# Mus musculus Pak3 (Serine/threonine-protein kinase PAK 3)

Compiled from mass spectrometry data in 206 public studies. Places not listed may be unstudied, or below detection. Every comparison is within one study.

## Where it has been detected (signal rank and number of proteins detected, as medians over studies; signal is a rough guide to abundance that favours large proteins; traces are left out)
• cultured hippocampal neurons  no. 430 of 4400 (1 study)
• thalamus  no. 690 of 8800 (1 study)
• midbrain  no. 720 of 5100 (1 study)
• corpus callosum  no. 830 of 5100 (2 studies, 690 to 970)
• Th17 cells  no. 780 of 3100 (1 study)
• cortical neurons (Mus musculus with West Nile virus)  no. 990 of 4800 (1 study)
• striatum  no. 1100 of 5400 (8 studies, middle half 920 to 1400)
• brainstem  no. 1100 of 5000 (2 studies, 920 to 1200)
• bone marrow  no. 1500 of 7600 (2 studies, 1300 to 1700)
• hypothalamus  no. 1000 of 3600 (8 studies, middle half 700 to 1200)
• neuroblastoma tumor  no. 1600 of 8200 (2 studies, 1200 to 2000)
• frontal cortex  no. 1300 of 5400 (2 studies, 990 to 1600)
• primary neurons  no. 1700 of 9200 (1 study)
• Th2 cells  no. 1500 of 7100 (1 study)
• prefrontal cortex  no. 1500 of 6200 (3 studies, 720 to 3300)
• hippocampus  no. 1300 of 4200 (41 studies, middle half 900 to 1600)
• ventral tegmental area  no. 1100 of 3200 (1 study)
• primary myoblasts  no. 1600 of 6000 (1 study)
• Renca cells  no. 620 of 920 (1 study)
• cerebral cortex  no. 1500 of 5000 (13 studies, middle half 1000 to 1900)
• reticulocytes  no. 940 of 2000 (1 study)
• hippocampal neurons  no. 1800 of 7300 (2 studies, 930 to 2800)
• nucleus accumbens  no. 950 of 1900 (3 studies, 650 to 1100)
• cortex  no. 1300 of 3400 (4 studies, 800 to 1500)
• cortical neurons  no. 1600 of 5200 (8 studies, middle half 1300 to 2000)
• T cells  no. 900 of 1600 (1 study)
• mixed forebrain culture  no. 1300 of 3300 (1 study)
• embryonic cerebral cortex  no. 1900 of 6200 (2 studies, 1600 to 2200)
• brain  no. 1700 of 5100 (39 studies, middle half 1200 to 2000)
• medial forebrain bundle  no. 980 of 1500 (1 study)
• gonadal adipose tissue  no. 2100 of 6400 (1 study)
• cortico-hippocampal neurons  no. 1600 of 3800 (1 study)
• spinal cord  no. 1500 of 3400 (4 studies, 1200 to 2100)
• dentate gyrus  no. 1800 of 4700 (1 study)
• inhibitory forebrain neurons  no. 1700 of 3800 (1 study)
• pancreatic epithelial cells  no. 2000 of 5400 (1 study)
• spleen  no. 2400 of 7500 (3 studies, 1400 to 4600)
• hippocampal graft (Homo sapiens with Mus musculus)  no. 2500 of 7600 (1 study)
• retina  no. 2100 of 4800 (9 studies, middle half 1800 to 2300)
• subcutaneous white adipose tissue  no. 2400 of 6100 (1 study)
• neural progenitor cells  no. 1500 of 2400 (1 study)
• neural retina  no. 2500 of 6200 (2 studies, 1800 to 3200)
• NIH-3T3 cells  no. 2400 of 5000 (4 studies, 990 to 4500)
• ovary  no. 3000 of 7900 (1 study)
• pancreatic islets  no. 3200 of 8400 (3 studies, 2200 to 3800)
• colon (Mus musculus with Citrobacter rodentium)  no. 2500 of 4700 (1 study)
• testis  no. 3300 of 7800 (4 studies, 2000 to 5200)
• pelvis  no. 3000 of 6100 (1 study)
• cerebellum  no. 3000 of 6000 (5 studies, 300 to 4800)
• tenocytes  no. 3100 of 6200 (1 study)
• GT1-7 cells  no. 2400 of 3700 (1 study)
• embryonic fibroblasts  no. 3500 of 7200 (6 studies, 1000 to 4400)
• forearm bone  no. 3300 of 6400 (1 study)
• femur  no. 3300 of 6200 (1 study)
• forebrain  no. 3700 of 7600 (1 study)
• dentate gyrus granule cell layer  no. 2600 of 3700 (1 study)
• sciatic nerve  no. 3600 of 6700 (4 studies, 2400 to 4600)
• CLU177 cells  no. 2900 of 4100 (1 study)
• lung fibroblasts  no. 3700 of 7100 (1 study)
• embryo head  no. 3900 of 7400 (1 study)
• stomach  no. 4100 of 7700 (3 studies, 3300 to 4500)
• neocortex  no. 3500 of 5100 (1 study)
• somites  no. 4200 of 7500 (1 study)
• large intestine  no. 4200 of 7300 (1 study)
• intestine  no. 4400 of 8000 (1 study)
• podocytes  no. 4400 of 7400 (1 study)
• anterior presomitic mesoderm  no. 4500 of 7500 (1 study)
• intestinal epithelial cells  no. 4500 of 7300 (1 study)
• CD4+ T cells  no. 4900 of 7500 (2 studies)
• posterior presomitic mesoderm  no. 5100 of 7400 (1 study)

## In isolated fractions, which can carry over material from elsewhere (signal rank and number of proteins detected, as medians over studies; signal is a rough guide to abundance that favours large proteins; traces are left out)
• striatum, synaptosomes  no. 1200 of 7800 (1 study)
• brain, synaptoneurosomes  no. 960 of 4300 (1 study)
• hippocampus, cytosol  no. 1700 of 7800 (1 study)
• cerebral cortex, cytosol  no. 2000 of 8200 (1 study)

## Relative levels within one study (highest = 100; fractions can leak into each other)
• brain 100, kidney 12, liver 9
• brain 100, liver 15, kidney 12
• bone marrow 100, spleen 97, brain 71, gonadal adipose tissue 63, down to lung 21
• dorsal spinal cord 100, sciatic nerve 34, dorsal root ganglion 14, paw skin 4
• fractions of neural stem cells: cytosol 100, whole 75, nucleus 26
• septum 100, tectum 74, striatum 71, frontal cortex 61, down to cerebellum 21

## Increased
• adenine-induced chronic kidney disease vs control diet, both vehicle-treated, in tibial bone marrow of adult male C57BL/6JCrl mice: 1.7× (n=5)
• Lonp1 siRNA knockdown vs non-targeting siRNA, both in Clpp knockout cells, in immortalized mouse embryonic fibroblasts: quantified only in CLPP KO + LONP1 KD (n=3)
• E15.5 vs E14, in neocortex lysate of CD-1 mice: 1.7× (n=3)
• 24 h 2D culture of primary hepatocytes vs whole liver, in primary hepatocytes isolated from liver of adult male C57BL/6NTac mice and 2D-cultured vs liver of adult male C57BL/6NTac mice: quantified only in Cultured 24 h (n=8)
• IFN-γ and LPS (24 h) vs untreated, in mouse RAW264.7 macrophage cell line: quantified only in M1 IFN-γ+LPS (n=3, technical repeats)
• Maea conditional knockout (Vav1-Cre) vs wild type, in sorted blood reticulocytes of mice: 1.3× (n=2)

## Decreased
• activated vs naive, in primary B cells from mouse lymph nodes: quantified only in Naive (n=3)
• osmotic stress (sucrose 450 mosm/L, 24 h) vs control medium, both mock transfected, in mouse embryonic fibroblast (MEF) cells: 2× (n=5)
• osmotic stress (sucrose 450 mosm/L, 24 h) vs control medium, both Bpgm knockdown, in mouse embryonic fibroblast (MEF) cells: 1.8× (n=5)

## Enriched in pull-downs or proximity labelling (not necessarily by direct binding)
• APEX2-CDK3 proximity labeling vs control AAV, in biotin-phenol proximity-labeled streptavidin pull-downs from AAV-infected primary mouse cortical neurons: 3.5× (n=3)
• BirA*-β-Pix proximity labelling vs BirA* control, in streptavidin pull-downs of biotinylated proteins from mouse im-PSC-C2 pancreatic fibroblasts: quantified only in β-Pix bait (n=3)
• APEX2 labeling vs APEX2-negative control, in streptavidin pull-downs from striatum of adult mice with APEX2 expressed in dopaminergic neurons: quantified only in Str APEX2 (n=4)
• Anxa1-Cre APEX2 pull-down vs Cre-negative control, Lrrk2 G2019S vehicle, in streptavidin pull-downs of APEX2-biotinylated proteins from the striatum of adult mice with Anxa1-Cre-targeted dopamine axons: quantified only in G2019S vehicle (n=3)

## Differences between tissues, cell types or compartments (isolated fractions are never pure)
• brain capillary fraction vs whole brain lysate, in Mus musculus: 6× lower (n=4)
• isolated brain endothelial cells vs full brain tissue, in Mus musculus: 19× lower (n=4)
• cerebellum vs frontal cortex, in Mus musculus: 2.6× lower (n=8)
• dorsal spinal cord vs dorsal root ganglia, in Mus musculus: 7.2× higher (n=6)
• kidney vs brain, in Mus musculus: 8.4× lower (n=2)
• kidney vs brain, in Mus musculus: 8.7× lower (n=2)
• liver vs brain, in Mus musculus: 11× lower (n=2)
• liver vs brain, in Mus musculus: 6.8× lower (n=2)
• nucleus vs whole cell input, in mouse neural stem cells: 2.8× lower (n=4)
• nucleus vs cytosol, in mouse neural stem cells: 3.8× lower (n=4)

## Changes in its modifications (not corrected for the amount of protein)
• S154 phosphorylation (Q61036): HBSS starvation (1 h) vs fed DMEM, in ULK1-re-expressing cells, in ULK1/ULK2 double knockout mouse embryonic fibroblasts: 1.9× lower (n=5)
• S2 phosphorylation (Q61036): high KCl (56 mM, 5 min) vs low KCl (5.6 mM, 5 min), in cultured hippocampal neurons from mouse embryos (DIV21): 1.9× higher (n=4)
• S20 phosphorylation (Q61036): high KCl (56 mM, 5 min) vs low KCl (5.6 mM, 5 min), in cultured hippocampal neurons from mouse embryos (DIV21): 2× higher (n=4)
• Y152 phosphotyrosine (Q61036): Fgfr2 lacking exon 18 vs full-length Fgfr2, in mouse NMuMG mammary epithelial cells stably expressing the indicated construct: 2.1× lower (n=3)